Mus musculus Tnfaip3 – Tumor necrosis factor alpha-induced protein 3

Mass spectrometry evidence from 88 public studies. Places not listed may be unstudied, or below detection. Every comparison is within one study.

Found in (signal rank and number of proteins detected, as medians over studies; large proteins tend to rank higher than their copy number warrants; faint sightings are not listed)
Th17 cells  no. 1300 of 6000 (1 study)
neural retina  no. 1600 of 6200 (2 studies, 1100 to 2100)
retina  no. 1500 of 3800 (14 studies, middle half 870 to 1800)
activated CD4+ T cells  no. 1700 of 4400 (1 study)
microglia  no. 2100 of 6000 (3 studies, 840 to 4500)
liver sinusoidal endothelial cells  no. 2200 of 6500 (1 study)
lymph node T cells  no. 2400 of 7000 (1 study)
activated B cells  no. 2600 of 7800 (2 studies, 2600 to 2700)
B cells  no. 2500 of 7000 (2 studies, 2300 to 2700)
fetal liver HSPCs  no. 1800 of 3300 (1 study)
lung neutrophils  no. 2300 of 4200 (1 study)
bone marrow-derived macrophages  no. 3200 of 8000 (2 studies, 2500 to 3900)
small cell lung cancer cells  no. 2700 of 5700 (1 study)
CD4+ T cells  no. 3200 of 7100 (3 studies, 2300 to 5300)
natural killer cells  no. 2500 of 4600 (2 studies, 2300 to 2800)
T-cell blasts  no. 2400 of 4100 (1 study)
podocytes  no. 3600 of 7400 (1 study)
mast cells  no. 3400 of 6600 (1 study)
CD8+ T cells  no. 3600 of 7100 (3 studies, 3600 to 4700)
lung fibroblasts  no. 3600 of 7100 (1 study)
Th2 cells  no. 3700 of 7200 (2 studies, 2800 to 4700)
kidney medullary cells  no. 2900 of 4200 (1 study)
lung adenocarcinoma cells  no. 3500 of 5500 (1 study)
subcutaneous adipose tissue  no. 4300 of 8700 (1 study)
visceral adipose tissue  no. 4400 of 8700 (1 study)
N9 microglia  no. 3800 of 6300 (1 study)
colon epithelium (Mus musculus with Citrobacter rodentium)  no. 3800 of 6300 (1 study)
striatum  no. 4700 of 8800 (1 study)
lung  no. 5000 of 9700 (1 study)
embryonic fibroblasts  no. 4200 of 6700 (3 studies, 2900 to 4900)
primary myoblasts  no. 4100 of 6000 (1 study)
cytotoxic T cells  no. 4400 of 6800 (2 studies)
NSC-34 cells  no. 4400 of 6300 (1 study)
Hepa 1-6 cells  no. 5000 of 7800 (1 study)
T cells  no. 5100 of 7400 (1 study)
thymus  no. 5400 of 8000 (1 study)
spinal cord macrophages  no. 5600 of 8400 (1 study)

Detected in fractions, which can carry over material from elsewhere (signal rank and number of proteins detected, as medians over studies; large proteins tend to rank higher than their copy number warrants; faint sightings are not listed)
T-cell blasts, exosomes  no. 200 of 3100 (1 study)
RAW264.7 osteoclast-like cells, extracellular vesicles  no. 96 of 610 (1 study)
cytotoxic T cells, extracellular vesicles  no. 370 of 1500 (1 study)
retina photoreceptor segments, photoreceptor segments  no. 710 of 3000 (1 study)
T-cell blasts, T-cell immunological synaptosomes  no. 790 of 3300 (1 study)
retina, membranes  no. 1000 of 4200 (1 study)

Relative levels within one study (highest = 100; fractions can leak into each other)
fractions of 4T1 cells: small extracellular vesicles 100, large extracellular vesicles 38, blebbisomes 32, motile vesicles 30, down to 2800 g pellet 24

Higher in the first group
LPS + IL-4 stimulation vs naive — primary B cells from mouse lymph nodes, activated in culture — 14x (n=3)
rapamycin vs no rapamycin, both with anti-IgM + anti-CD40 + IL-4 — primary B cells from mouse lymph nodes, activated in culture — 1.6x (n=3)
anti-CD40 (40 h) vs naive — B cells purified from lymph nodes of adult C57BL/6 mice — 3.2x (n=3)
anti-CD40 + IL-4 (40 h) vs naive — B cells purified from lymph nodes of adult C57BL/6 mice — 10x (n=3)
anti-IgM (40 h) vs naive — B cells purified from lymph nodes of adult C57BL/6 mice — 1.7x (n=3)
anti-IgM + anti-CD40 (40 h) vs naive — B cells purified from lymph nodes of adult C57BL/6 mice — 5.7x (n=3); this study has 2 more such comparisons
methyl beta-cyclodextrin (24 h) vs vehicle — membrane fraction of bone marrow cells from INR leukemic mice cultured ex vivo — 1.7x (n=3)
Compound 27 Elovl1 inhibitor (5 days) vs vehicle — cytoplasmic fraction of bone marrow cells from INR leukemic mice co-cultured with bone marrow endothelial cells — 1.5x (n=3)
LPS vs unstimulated — neutrophil extracellular traps released by mouse bone marrow neutrophils — 2.1x (n=3)
CD3/CD28 activation for 24 h vs non-stimulated, empty vector — primary CD4+ T cells from mice transduced with an empty vector — 1.8x (n=4)
CD3/CD28 activation for 48 h vs non-stimulated, empty vector — primary CD4+ T cells from mice transduced with an empty vector — 2.9x (n=4)
DSS colitis day 10 vs healthy — decellularized extracellular matrix of colon from mice — 2.4x (n=5)
wild-type C. rodentium-attached cells (6 dpi) vs uninfected — EpCAM+ colonic epithelial cells sorted from distal colon of C57BL/6 mice — 3.8x (n=3)
CRM12 C. rodentium-attached cells (6 dpi) vs uninfected — EpCAM+ colonic epithelial cells sorted from distal colon of C57BL/6 mice — 3.7x (n=3)
4.5 h anti-CD3 restimulation vs IL-2 only, Usp30 knockout — in vitro activated cytotoxic T lymphocytes from mouse, maintained in IL-2 — 2.1x (n=4)
TCR restimulation (4 h) vs unstimulated — cytotoxic CD8+ T cells (CTL) generated in culture from P14 TCR-transgenic mouse lymphocytes — 12x (n=3)
anti-CD3 restimulation (4.5 h) vs IL-2 maintained unstimulated, both untreated — mouse cytotoxic T lymphocytes (CD8+ effector T cells) expanded in culture — 2.1x (n=4)
50 nM rapamycin (40 h) vs DMSO in control cells — mouse EPP2 pancreatic cancer cells with doxycycline-induced Cas9 — 1.7x (n=5)
50 nM rapamycin (40 h) vs DMSO in Ctu1 knockout cells — mouse EPP2 pancreatic cancer cells with doxycycline-induced Cas9 — 1.7x (n=5)
50 nM rapamycin (40 h) vs DMSO in Elp3 knockout cells — mouse EPP2 pancreatic cancer cells with doxycycline-induced Cas9 — 1.7x (n=5)
Kras G12D induction (doxycycline 24 h) vs uninduced — mouse iKras pancreatic ductal adenocarcinoma cells — 2.2x (n=2)
LPS (24 h) vs untreated, in wild type cells — immortalized adult-derived mouse microglial (IMG) cells — 2.3x (n=3)
LPS (24 h) vs untreated, in Kdm5b knockout cells — immortalized adult-derived mouse microglial (IMG) cells — 2.3x (n=3)
wild-type Citrobacter rodentium infection vs uninfected — intestinal epithelial cells isolated from the colon of mice — 3.7x (n=2)
sepsis-associated acute kidney injury vs sepsis without kidney injury, both 24 h after LPS — kidney of adult male C57BL/6 mice — 1.6x (n=6)
CDAHFD vs regular chow — liver of mice — 1.6x (n=6)
LPS (100 ng/ml, 24 h) vs untrained — macrophages differentiated in culture from mouse Hoxb8 progenitors with M-CSF — 1.9x (n=4)
poly(I:C) (10 µg/ml, 24 h) vs untrained — macrophages differentiated in culture from mouse Hoxb8 progenitors with M-CSF — 2.2x (n=4)
IgE and IL-33 vs untreated — cultured primary mouse mast cells — 1.7x (n=4)
IL-4 and IL-33 vs untreated — cultured primary mouse mast cells — 2.3x (n=4)
IgE, IL-4 and IL-33 vs untreated — cultured primary mouse mast cells — 2.5x (n=4)
low arginine vs normal arginine medium, both with DMSO — mouse MBEC4 brain microvascular endothelial cells — 1.7x (n=3)
low arginine vs normal arginine medium, both with GCN2iB — mouse MBEC4 brain microvascular endothelial cells — 2.3x (n=3)
osmotic stress (sucrose 450 mosm/L, 24 h) vs control medium, both mock transfected — mouse embryonic fibroblast (MEF) cells — 5.1x (n=5)
osmotic stress (sucrose 450 mosm/L, 24 h) vs control medium, both Bpgm knockdown — mouse embryonic fibroblast (MEF) cells — 4.3x (n=5)
hypoxia vs normoxia, wild type — murine T cells — 1.8x (n=4)
pathogenic Th2 (TSLP + anti-GITR) vs classical Th2 polarisation, in HDAC1 knockout cells — in vitro polarised CD4+ T cells from spleen and lymph nodes of mice — 2.7x (n=4)
IL-1β and IL-23 (psoriatic) vs IL-7 alone (homeostatic) — in vitro-expanded IL-17-producing γδ T cells from mouse lymph nodes — 1.6x (n=12)

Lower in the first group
activated vs naive — primary B cells from mouse lymph nodes — 2.1x (n=3)
Usp30 knockout vs wild type, IL-2 maintained — in vitro activated cytotoxic T lymphocytes from mouse, maintained in IL-2 — 1.9x (n=4)
cycloheximide vs none, during 4.5 h anti-CD3 restimulation, Usp30 knockout — in vitro activated cytotoxic T lymphocytes from mouse, maintained in IL-2 — 2.4x (n=4)
doxycycline (4.5 h) vs untreated, both restimulated with anti-CD3 — mouse cytotoxic T lymphocytes (CD8+ effector T cells) expanded in culture — 2x (n=4)
Foxn1 overexpression vs GFP control, both in normoxia — cultured mouse keratinocytes co-cultured with dermal fibroblasts — 2.3x
Foxn1 overexpression vs GFP control, both in hypoxia — cultured mouse keratinocytes co-cultured with dermal fibroblasts — 1.9x
Rho P23H/WT retinitis pigmentosa model vs wild type — retinas of adult C57BL/6J mice — 2.6x (n=8)

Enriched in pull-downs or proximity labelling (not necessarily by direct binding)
Homer1 intrabody-TurboID vs control TurboID — biotinylated proteins captured from hippocampal CA1 pyramidal neurons of mice — 4.8x (n=4)
IL-17 stimulation (15 min) vs post-lysis control — IL-17 receptor complex pull-downs from mouse ST2 cells — quantified only in IL-17 stimulated (n=5)
IL-17 stimulation (15 min) vs post-lysis control, TBK1/IKKε double knockout cells — IL-17 receptor complex pull-downs from mouse ST2 cells — quantified only in DKO stimulated (n=2)
SF-IL-17A stimulation of cells (15 min) vs SF-IL-17A added after lysis — SF-IL-17A tandem affinity pull-downs from mouse ST2 stromal cells — quantified only in IL-17A stimulated (n=13)
GITR ligand-stimulated signalling complex vs negative control pull-downs — tandem FLAG/Strep affinity purifications with recombinant GITR ligand from PMA/ionomycin pre-activated C57BL/6J mouse T cells — quantified only in GITRL stimulated (n=3)

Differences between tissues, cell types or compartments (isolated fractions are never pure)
MoVes vs small EVs — extracellular vesicles from mouse 4T1 breast cancer cells — 3x lower (n=3)
outer nuclear layer vs photoreceptor segments, in control mice — Mus musculus — 2.1x lower (n=6)
TIS vs parental cell lysate — Mus musculus T-cell blasts — 12x higher (n=3)
exosomes vs parental cell lysate — Mus musculus T-cell blasts — 100x higher (n=3)
TIS vs parental cell lysate — Mus musculus T-cell blasts — 20x higher (n=3)
exosomes vs parental cell lysate — Mus musculus T-cell blasts — 18x higher (n=3)

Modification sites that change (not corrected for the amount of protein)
S571 phosphorylation (Q60769): 4OHT induction of cRAF-ErT2 (2 h) vs non-induced, both with DMSO — Erk1-knockout, Erk2-null mouse embryonic stem cells expressing analogue-sensitive Erk2 Q103A and inducible cRAF-ErT2 — 1.5x higher (n=3)
S571 phosphorylation (Q60769): 1-NM-PP1 vs DMSO pretreatment, both with 4OHT induction — Erk1-knockout, Erk2-null mouse embryonic stem cells expressing analogue-sensitive Erk2 Q103A and inducible cRAF-ErT2 — 1.5x lower (n=3)
S571 phosphorylation (Q60769): 450 mOsm/l medium vs 350 mOsm/l control, both at 37 °C — quiescent primary lung fibroblasts from mice, grown to confluence in culture — 1.4x lower (n=2)
S571 phosphorylation (Q60769): p38a deletion (4-hydroxytamoxifen) vs ethanol vehicle — mouse mammary tumour cells with a conditional p38a (Mapk14) allele, SILAC-labelled cultures, phosphopeptide-enriched — 1.5x higher (n=7)